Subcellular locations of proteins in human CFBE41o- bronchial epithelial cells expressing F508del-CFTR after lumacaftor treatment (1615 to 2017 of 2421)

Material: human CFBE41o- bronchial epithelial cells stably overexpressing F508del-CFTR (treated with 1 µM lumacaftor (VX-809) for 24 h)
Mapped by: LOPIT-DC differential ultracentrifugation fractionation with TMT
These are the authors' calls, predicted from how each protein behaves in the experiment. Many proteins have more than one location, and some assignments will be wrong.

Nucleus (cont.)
gene	protein name	note
MEPCE	7SK snRNA methylphosphate capping enzyme	
METTL13	eEF1A lysine and N-terminal methyltransferase	
METTL16	RNA N(6)-adenosine-methyltransferase METTL16	
METTL5	Methyltransferase-like protein 5	
MFAP1	Microfibrillar-associated protein 1	
MID1	E3 ubiquitin-protein ligase Midline-1	annotated in UniProt as cytoplasm and cytoskeleton
MIF4GD	MIF4G domain-containing protein	
MIS12	Protein MIS12 homolog	
MKRN2	E3 ubiquitin-protein ligase makorin-2	
MLH1	DNA mismatch repair protein Mlh1	
MLST8	Target of rapamycin complex subunit LST8	annotated in UniProt as lysosome and cytoplasm
MNAT1	CDK-activating kinase assembly factor MAT1	
MORF4L1	Mortality factor 4-like protein 1	
MPHOSPH10	U3 small nucleolar ribonucleoprotein protein MPP10	
MPHOSPH6	M-phase phosphoprotein 6	
MRE11	Double-strand break repair protein MRE11	
MRTFB	Myocardin-related transcription factor B	
MRTO4	mRNA turnover protein 4 homolog	
MTCL2	Microtubule cross-linking factor 2	annotated in UniProt as cytoplasm and cytoskeleton
MTMR12	Myotubularin-related protein 12	annotated in UniProt as cytoplasm and sarcoplasmic reticulum
MTMR6	Phosphatidylinositol-3,5-bisphosphate 3-phosphatase MTMR6	annotated in UniProt as cytoplasm and endoplasmic reticulum
MTMR9	Myotubularin-related protein 9	annotated in UniProt as cytoplasm and cell projection
MTOR	Serine/threonine-protein kinase mTOR	
MTREX	Exosome RNA helicase MTR4	
MVK	Mevalonate kinase	
MYBBP1A	Myb-binding protein 1A	
MYO9B	Myosin IXB	
NAT10	RNA cytidine acetyltransferase	
NBN	Nibrin	
NCAPD2	Condensin complex subunit 1	
NCAPD3	Condensin-2 complex subunit D3	
NCAPG2	Condensin-2 complex subunit G2	
NCBP1	Nuclear cap-binding protein subunit 1	
NCBP2	Nuclear cap-binding protein subunit 2	
NCKAP1	Nck-associated protein 1	annotated in UniProt as cell membrane and cell projection
NCOR1	Nuclear receptor corepressor 1	
NCOR2	Nuclear receptor corepressor 2	
NDC80	Kinetochore protein NDC80 homolog	
NECAP1	Adaptin ear-binding coat-associated protein 1	
NECAP2	Adaptin ear-binding coat-associated protein 2	annotated in UniProt as cytoplasmic vesicle and clathrin-coated vesicle membrane
NEK1	Serine/threonine-protein kinase Nek1	
NELFA	Negative elongation factor complex member A	
NELFB	Negative elongation factor B	
NELFCD	Negative elongation factor complex member C/D	
NELFE	Negative elongation factor E	
NEPRO	Nucleolus and neural progenitor protein	
NHEJ1	Non-homologous end-joining factor 1	
NHP2	H/ACA ribonucleoprotein complex subunit 2	
NIFK	MKI67 FHA domain-interacting nucleolar phosphoprotein	
NKAP	NF-kappa-B-activating protein	
NKRF	NF-kappa-B-repressing factor	
NLE1	Notchless protein homolog 1	
NOC2L	Nucleolar complex protein 2 homolog	
NOC3L	Nucleolar complex protein 3 homolog	
NOC4L	Nucleolar complex protein 4 homolog	
NOL10	Nucleolar protein 10	
NOL11	Nucleolar protein 11	
NOL6	Nucleolar protein 6	
NOL7	U3 small nucleolar RNA-associated protein NOL7	
NOL9	Polynucleotide 5'-hydroxyl-kinase NOL9	
NONO	Non-POU domain-containing octamer-binding protein	
NOP14	Nucleolar protein 14	
NOP16	Nucleolar protein 16	
NOP2	28S rRNA (cytosine(4447)-C(5))-methyltransferase	
NOP53	Ribosome biogenesis protein NOP53	
NOP56	Nucleolar protein 56	
NOP58	Nucleolar protein 58	
NOP9	Nucleolar protein 9	
NOSIP	Nitric oxide synthase-interacting protein	
NSA2	Ribosome biogenesis protein NSA2 homolog	
NSL1	Kinetochore-associated protein NSL1 homolog	
NSRP1	Nuclear speckle splicing regulatory protein 1	
NSUN5	28S rRNA (cytosine-C(5))-methyltransferase	
NUDT16	U8 snoRNA-decapping enzyme	
NUDT16L1	Tudor-interacting repair regulator protein	
NUDT21	Cleavage and polyadenylation specificity factor subunit 5	
NUF2	Kinetochore protein Nuf2	
NUMBL	Numb-like protein	
NUP188	Nucleoporin NUP188	
NUP214	Nuclear pore complex protein Nup214	
NUP88	Nuclear pore complex protein Nup88	
NVL	Nuclear valosin-containing protein-like	
NXF1	Nuclear RNA export factor 1	
NXT1	NTF2-related export protein 1	
OGT	UDP-N-acetylglucosamine--peptide N-acetylglucosaminyltransferase 110 kDa subunit	
OTUD4	OTU domain-containing protein 4	
PABPN1	Polyadenylate-binding protein 2	
PACS1	Phosphofurin acidic cluster sorting protein 1	annotated in UniProt as Golgi
PAK1IP1	p21-activated protein kinase-interacting protein 1	
PALLD	Palladin	annotated in UniProt as cytoplasm and cytoskeleton
PAPD5	Terminal nucleotidyltransferase 4B	
PARD3	Partitioning defective 3 homolog	
PARG	Poly(ADP-ribose) glycohydrolase	
PATL1	Protein PAT1 homolog 1	
PAXBP1	PAX3- and PAX7-binding protein 1	
PCF11	Pre-mRNA cleavage complex 2 protein Pcf11	
PCID2	PCI domain-containing protein 2	
PCIF1	mRNA (2'-O-methyladenosine-N(6)-)-methyltransferase	
PDCD11	Protein RRP5 homolog	
PDE4DIP	Myomegalin	annotated in UniProt as Golgi and cytoplasm
PDS5A	Sister chromatid cohesion protein PDS5 homolog A	
PELP1	Proline-, glutamic acid- and leucine-rich protein 1	
PES1	Pescadillo homolog	
PFKL	ATP-dependent 6-phosphofructokinase, liver type	annotated in UniProt as cytoplasm
PFKM	ATP-dependent 6-phosphofructokinase, muscle type	annotated in UniProt as cytoplasm
PFKP	ATP-dependent 6-phosphofructokinase, platelet type	annotated in UniProt as cytoplasm
PHF3	PHD finger protein 3	
PHF5A	PHD finger-like domain-containing protein 5A	
PHF6	PHD finger protein 6	
PHLDB1	Pleckstrin homology-like domain family B member 1	
PHLDB2	Pleckstrin homology-like domain family B member 2	annotated in UniProt as cytoplasm and cell cortex
PIH1D1	PIH1 domain-containing protein 1	
PIK3C2B	Phosphatidylinositol-4-phosphate 3-kinase catalytic subunit type 2 beta	
PIK3C3	Phosphatidylinositol 3-kinase catalytic subunit type 3	
PIK3R2	Phosphatidylinositol 3-kinase regulatory subunit beta	
PIK3R4	Phosphoinositide 3-kinase regulatory subunit 4	annotated in UniProt as late endosome and cytoplasmic vesicle
PIKFYVE	1-phosphatidylinositol 3-phosphate 5-kinase	annotated in UniProt as endosome membrane and early endosome membrane
PKN1	Serine/threonine-protein kinase N1	
PKP3	Plakophilin-3	
PLCB3	1-phosphatidylinositol 4,5-bisphosphate phosphodiesterase beta-3	
PLEKHA2	Pleckstrin homology domain-containing family A member 2	
PLEKHA5	Pleckstrin homology domain-containing family A member 5	annotated in UniProt as cytoplasm
PLRG1	Pleiotropic regulator 1	
PNN	Pinin	
POLDIP3	Polymerase delta-interacting protein 3	
POLR1A	DNA-directed RNA polymerase I subunit RPA1	
POLR1E	DNA-directed RNA polymerase I subunit RPA49	
POLR1G	DNA-directed RNA polymerase I subunit RPA34	
POLR2E	DNA-directed RNA polymerases I, II, and III subunit RPABC1	
POP1	Ribonucleases P/MRP protein subunit POP1	
POP7	Ribonuclease P protein subunit p20	
PPAN-P2RY11	HCG2039996	
PPFIA1	Liprin-alpha-1	annotated in UniProt as cytoplasm and cell cortex
PPIH	Peptidyl-prolyl cis-trans isomerase	
PPIL2	RING-type E3 ubiquitin-protein ligase PPIL2	
PPIL4	Peptidyl-prolyl cis-trans isomerase-like 4	
PPIP5K2	Inositol hexakisphosphate and diphosphoinositol-pentakisphosphate kinase 2	annotated in UniProt as cytoplasm and cytosol
PPP1R10	Serine/threonine-protein phosphatase 1 regulatory subunit 10	
PPWD1	Peptidylprolyl isomerase domain and WD repeat-containing protein 1	
PRAG1	Inactive tyrosine-protein kinase PRAG1	
PRCC	Proline-rich protein PRCC	
PRIM1	DNA primase small subunit	
PRIM2	DNA primase large subunit	
PRKRIP1	PRKR-interacting protein 1	
PRP4K	Serine/threonine-protein kinase PRP4 homolog	
PRPF19	Pre-mRNA-processing factor 19	
PRPF3	U4/U6 small nuclear ribonucleoprotein Prp3	
PRPF31	U4/U6 small nuclear ribonucleoprotein Prp31	
PRPF38A	Pre-mRNA-splicing factor 38A	
PRPF38B	Pre-mRNA-splicing factor 38B	
PRPF4	U4/U6 small nuclear ribonucleoprotein Prp4	
PRPF40A	Pre-mRNA-processing factor 40 homolog A	
PRPF6	Pre-mRNA-processing factor 6	
PRPF8	Pre-mRNA-processing-splicing factor 8	
PSPC1	Paraspeckle component 1	
PTPN11	Tyrosine-protein phosphatase non-receptor type 11	
PTPN14	Tyrosine-protein phosphatase non-receptor type 14	
PTPN6	Tyrosine-protein phosphatase non-receptor type 6	
PUM3	Pumilio homolog 3	
PWP1	Periodic tryptophan protein 1 homolog	
PYM1	Partner of Y14 and mago	
RAD54B	DNA repair and recombination protein RAD54B	
RAE1	mRNA export factor RAE1	
RAF1	RAF proto-oncogene serine/threonine-protein kinase	
RALGAPB	Ral GTPase-activating protein subunit beta	
RASAL2	Ras GTPase-activating protein nGAP	
RASSF7	Ras association domain-containing protein 7	annotated in UniProt as cytoplasm and cytoskeleton
RB1	Retinoblastoma-associated protein	
RBBP6	E3 ubiquitin-protein ligase RBBP6	
RBFOX2	RNA binding protein fox-1 homolog 2	
RBM10	RNA-binding protein 10	
RBM12B	RNA-binding protein 12B	
RBM14	RNA-binding protein 14	
RBM15	RNA-binding protein 15	
RBM15B	Putative RNA-binding protein 15B	
RBM17	Splicing factor 45	
RBM19	Probable RNA-binding protein 19	
RBM22	Pre-mRNA-splicing factor RBM22	
RBM23	Probable RNA-binding protein 23	
RBM25	RNA-binding protein 25	
RBM26	RNA-binding protein 26	
RBM27	RNA-binding protein 27	
RBM28	RNA-binding protein 28	
RBM3	RNA-binding protein 3	
RBM33	RNA-binding protein 33	
RBM39	RNA-binding protein 39	
RBM4	RNA-binding protein 4	
RBM5	RNA-binding protein 5	
RBM6	RNA-binding protein 6	
RBM8A	RNA-binding protein 8A	
RBMX	RNA binding motif protein X-linked	
RCC2	Protein RCC2	
RCL1	RNA 3'-terminal phosphate cyclase-like protein	
RCOR1	REST corepressor 1	
RECQL	ATP-dependent DNA helicase Q1	
RFC2	Replication factor C subunit 2	
RFC3	Replication factor C subunit 3	
RFC4	Replication factor C subunit 4	
RFC5	Replication factor C subunit 5	
RICTOR	Rapamycin-insensitive companion of mTOR	annotated in UniProt as cell membrane and endoplasmic reticulum
RNASEL	2-5A-dependent ribonuclease	annotated in UniProt as cytoplasm and mitochondrion
RNF20	E3 ubiquitin-protein ligase BRE1A	
RNF213	E3 ubiquitin-protein ligase RNF213	
RNF25	E3 ubiquitin-protein ligase RNF25	annotated in UniProt as cytoplasm
RNF40	E3 ubiquitin-protein ligase BRE1B	
RNGTT	mRNA-capping enzyme	
RNPS1	RNA-binding protein with serine-rich domain 1	
ROCK1	Rho-associated protein kinase 1	annotated in UniProt as cytoplasm and cytoskeleton
ROCK2	Rho-associated protein kinase 2	
RPF2	Ribosome production factor 2 homolog	
RPL7L1	Ribosomal protein uL30-like	
RPP14	Ribonuclease P protein subunit p14	
RPP25L	Ribonuclease P protein subunit p25-like protein	
RPP30	Ribonuclease P protein subunit p30	
RPP38	Ribonuclease P protein subunit p38	
RPP40	Ribonuclease P protein subunit p40	
RPRD2	Regulation of nuclear pre-mRNA domain-containing protein 2	
RPS6KA1	Ribosomal protein S6 kinase alpha-1	
RPS6KA4	Ribosomal protein S6 kinase alpha-4	
RPTOR	Regulatory-associated protein of mTOR	annotated in UniProt as lysosome and cytoplasm
RRP12	RRP12-like protein	
RRP1B	Ribosomal RNA processing protein 1 homolog B	
RRP7A	Ribosomal RNA-processing protein 7 homolog A	
RRP9	U3 small nucleolar RNA-interacting protein 2	
RRS1	Ribosome biogenesis regulatory protein homolog	
RSBN1L	Lysine-specific demethylase RSBN1L	
RSRC1	Serine/Arginine-related protein 53	
RSRC2	Arginine/serine-rich coiled-coil protein 2	
RTCA	RNA 3'-terminal phosphate cyclase	
RTF2	Replication termination factor 2	
RTKN	Rhotekin	
SAFB	Scaffold attachment factor B1	
SAFB2	Scaffold attachment factor B2	
SAMD4A	Protein Smaug homolog 1	annotated in UniProt as cytoplasm and cell projection
SAMD4B	Sterile alpha motif domain containing 4B	
SAP18	Histone deacetylase complex subunit SAP18	
SART1	U4/U6.U5 tri-snRNP-associated protein 1	
SBF1	Myotubularin-related protein 5	annotated in UniProt as cytoplasm and perinuclear region
SCAF1	Splicing factor, arginine/serine-rich 19	
SCAF4	SR-related and CTD-associated factor 4	
SCAF8	SR-related and CTD-associated factor 8	
SCAI	Protein SCAI	
SCYL1	N-terminal kinase-like protein	
SDAD1	Protein SDA1 homolog	
SELENOH	Selenoprotein H	
SENP3	Sentrin-specific protease 3	
SETD2	Histone-lysine N-methyltransferase SETD2	
SETX	Probable helicase senataxin	
SF3A1	Splicing factor 3A subunit 1	
SF3A2	Splicing factor 3A subunit 2	
SF3A3	Splicing factor 3A subunit 3	
SF3B1	Splicing factor 3B subunit 1	
SF3B2	Splicing factor 3B subunit 2	
SF3B3	Splicing factor 3B subunit 3	
SF3B4	Splicing factor 3B subunit 4	
SF3B5	Splicing factor 3B subunit 5	
SF3B6	Splicing factor 3B subunit 6	
SFPQ	Splicing factor, proline- and glutamine-rich	
SFSWAP	Splicing factor, suppressor of white-apricot homolog	
SH3D19	SH3 domain-containing protein 19	
SH3RF1	E3 ubiquitin-protein ligase SH3RF1	annotated in UniProt as cytoplasm and perinuclear region
SHB	SH2 domain-containing adapter protein B	annotated in UniProt as cytoplasm and cell membrane
SHKBP1	SH3KBP1 binding protein 1	
SHROOM3	Protein Shroom3	annotated in UniProt as cell junction and adherens junction
SIPA1L3	Signal-induced proliferation-associated 1-like protein 3	annotated in UniProt as apical cell membrane
SKA1	SKA complex subunit 1	
SKA3	Spindle and kinetochore-associated protein 3	
SKIC2	Superkiller complex protein 2	
SKIC3	Superkiller complex protein 3	
SKIC8	Superkiller complex protein 8	
SLFN11	Schlafen family member 11	
SLTM	SAFB-like transcription modulator	
SLU7	Pre-mRNA-splicing factor SLU7	
SMAD5	Mothers against decapentaplegic homolog 5	
SMARCAL1	SWI/SNF-related matrix-associated actin-dependent regulator of chromatin subfamily A-like protein 1	
SMG1	Serine/threonine-protein kinase SMG1	
SMG6	Telomerase-binding protein EST1A	
SMG8	Nonsense-mediated mRNA decay factor SMG8	
SMG9	Nonsense-mediated mRNA decay factor SMG9	
SMNDC1	Survival of motor neuron-related-splicing factor 30	
SMU1	WD40 repeat-containing protein SMU1	
SMURF2	E3 ubiquitin-protein ligase SMURF2	
SNAPC1	snRNA-activating protein complex subunit 1	
SNIP1	Smad nuclear-interacting protein 1	
SNRNP200	U5 small nuclear ribonucleoprotein 200 kDa helicase	
SNRNP27	U4/U6.U5 small nuclear ribonucleoprotein 27 kDa protein	
SNRNP40	U5 small nuclear ribonucleoprotein 40 kDa protein	
SNRNP70	U1 small nuclear ribonucleoprotein 70 kDa	
SNRPA	U1 small nuclear ribonucleoprotein A	
SNRPA1	U2 small nuclear ribonucleoprotein A'	
SNRPB	Small nuclear ribonucleoprotein-associated proteins B and B'	
SNRPB2	U2 small nuclear ribonucleoprotein B''	
SNRPD1	Small nuclear ribonucleoprotein Sm D1	
SNRPD2	Small nuclear ribonucleoprotein Sm D2	
SNRPD3	Small nuclear ribonucleoprotein Sm D3	
SNRPE	Small nuclear ribonucleoprotein E	
SNRPG	Small nuclear ribonucleoprotein G	
SNW1	SNW domain-containing protein 1	
SON	Protein SON	
SOS1	Son of sevenless homolog 1	
SPAG5	Sperm-associated antigen 5	
SPC24	Kinetochore protein Spc24	
SPC25	Kinetochore protein Spc25	
SPICE1	Spindle and centriole-associated protein 1	annotated in UniProt as cytoplasm and cytoskeleton
SPIN1	Spindlin-1	
SPOUT1	28S rRNA (uridine-N(3))-methyltransferase	
SREK1	Splicing regulatory glutamine/lysine-rich protein 1	
SRFBP1	Serum response factor-binding protein 1	annotated in UniProt as cytoplasm and perinuclear region
SRP14	Signal recognition particle 14 kDa protein	annotated in UniProt as cytoplasm
SRP9	Signal recognition particle 9 kDa protein	annotated in UniProt as cytoplasm
SRPK2	SRSF protein kinase 2	
SRRM1	Serine/arginine repetitive matrix protein 1	
SRSF1	Serine/arginine-rich splicing factor 1	
SRSF10	Serine/arginine-rich splicing factor 10	
SRSF11	Serine/arginine-rich splicing factor 11	
SRSF3	Serine/arginine-rich splicing factor 3	
SRSF4	Serine/arginine-rich splicing factor 4	
SRSF5	Serine/arginine-rich splicing factor 5	
SRSF6	Serine/arginine-rich splicing factor 6	
SRSF7	Serine/arginine-rich splicing factor 7	
SRSF9	Serine/arginine-rich splicing factor 9	
STARD13	StAR-related lipid transfer protein 13	annotated in UniProt as cytoplasm and membrane
STAT2	Signal transducer and activator of transcription 2	
STEEP1	STING ER exit protein	
STRBP	Spermatid perinuclear RNA-binding protein	annotated in UniProt as cytoplasm
SUGP2	SURP and G-patch domain-containing protein 2	
SURF6	Surfeit locus protein 6	
SYMPK	Symplekin	
TAB2	TGF-beta-activated kinase 1 and MAP3K7-binding protein 2	annotated in UniProt as membrane and endosome membrane
TAF15	TATA-binding protein-associated factor 2N	
TAF4	Transcription initiation factor TFIID subunit 4	
TAF9B	Transcription initiation factor TFIID subunit 9B	
TANC2	Protein TANC2	annotated in UniProt as cell projection and dendritic spine
TARDBP	TAR DNA-binding protein 43	
TBK1	Serine/threonine-protein kinase TBK1	annotated in UniProt as cytoplasm
TBL1XR1	F-box-like/WD repeat-containing protein TBL1XR1	
TBL3	Transducin beta-like protein 3	
TCERG1	Transcription elongation regulator 1	
TCOF1	Treacle protein	
TELO2	Telomere length regulation protein TEL2 homolog	
TEX10	Testis-expressed protein 10	
TFIP11	Tuftelin-interacting protein 11	
THOC1	THO complex subunit 1	
THOC2	THO complex subunit 2	
THOC6	THO complex subunit 6	
THYN1	Thymocyte nuclear protein 1	
TJP2	Tight junction protein 2	
TLK2	Serine/threonine-protein kinase tousled-like 2	
TNIP1	TNFAIP3-interacting protein 1	
TOX4	TOX high mobility group box family member 4	
TP53BP2	Apoptosis-stimulating of p53 protein 2	
TPX2	Targeting protein for Xklp2	
TRA2A	Transformer-2 protein homolog alpha	
TRA2B	Transformer-2 protein homolog beta	
TRAF3IP1	TRAF3-interacting protein 1	annotated in UniProt as cytoplasm and cytoskeleton
TRAPPC3	Trafficking protein particle complex subunit 3	annotated in UniProt as Golgi and endoplasmic reticulum
TRIM2	Tripartite motif-containing protein 2	annotated in UniProt as cytoplasm
TRIM24	Transcription intermediary factor 1-alpha	
TRIM25	E3 ubiquitin/ISG15 ligase TRIM25	
TRIM27	Zinc finger protein RFP	
TRIM28	Transcription intermediary factor 1-beta	
TRIM3	Tripartite motif-containing protein 3	annotated in UniProt as cytoplasm and early endosome
TRIM56	E3 ubiquitin-protein ligase TRIM56	annotated in UniProt as cytoplasm
TRIP10	Cdc42-interacting protein 4	annotated in UniProt as cytoplasm and cytoskeleton
TRIP12	E3 ubiquitin-protein ligase TRIP12	
TRIP4	Activating signal cointegrator 1	
TRIR	Telomerase RNA component interacting RNase	
TRMT1L	tRNA (guanine(27)-N(2))-dimethyltransferase	
TRMT2A	tRNA (uracil-5-)-methyltransferase homolog A	annotated in UniProt as cytoplasm and cytosol
TSC1	Hamartin	annotated in UniProt as lysosome and cytoplasm
TSC2	Tuberin	annotated in UniProt as lysosome and cytoplasm
TSPYL1	Testis-specific Y-encoded-like protein 1	
TTI1	TELO2-interacting protein 1 homolog	annotated in UniProt as cytoplasm
TTI2	TELO2 interacting protein 2	
TXNL4A	Thioredoxin-like protein 4A	
U2AF1	Splicing factor U2AF 35 kDa subunit	
U2SURP	U2 snRNP-associated SURP motif-containing protein	
UBASH3B	Ubiquitin-associated and SH3 domain-containing protein B	
UBE2S	Ubiquitin-conjugating enzyme E2 S	
UIMC1	BRCA1-A complex subunit RAP80	
UNC13D	Protein unc-13 homolog D	annotated in UniProt as cytoplasm and membrane
UPF2	Regulator of nonsense transcripts 2	annotated in UniProt as cytoplasm and perinuclear region
UPF3B	Regulator of nonsense transcripts 3B	
USP22	Ubiquitin carboxyl-terminal hydrolase 22	
USP39	Ubiquitin carboxyl-terminal hydrolase 39	
USP43	Ubiquitin carboxyl-terminal hydrolase 43	
UTP14A	U3 small nucleolar RNA-associated protein 14 homolog A	
UTP15	U3 small nucleolar RNA-associated protein 15 homolog	
UTP4	U3 small nucleolar RNA-associated protein 4 homolog	
UTP6	U3 small nucleolar RNA-associated protein 6 homolog	
VAC14	Protein VAC14 homolog	annotated in UniProt as endosome membrane and microsome membrane
WASF2	Actin-binding protein WASF2	annotated in UniProt as cytoplasm and cytoskeleton
WDR11	WD repeat-containing protein 11	
WDR12	Ribosome biogenesis protein WDR12	
WDR3	WD repeat-containing protein 3	
WDR36	WD repeat-containing protein 36	
WDR37	WD repeat-containing protein 37	
WDR43	WD repeat-containing protein 43	
WDR46	WD repeat-containing protein 46	
WDR5	WD repeat-containing protein 5	
WDR74	WD repeat-containing protein 74	
WDR75	WD repeat-containing protein 75	
WDR82	WD repeat-containing protein 82	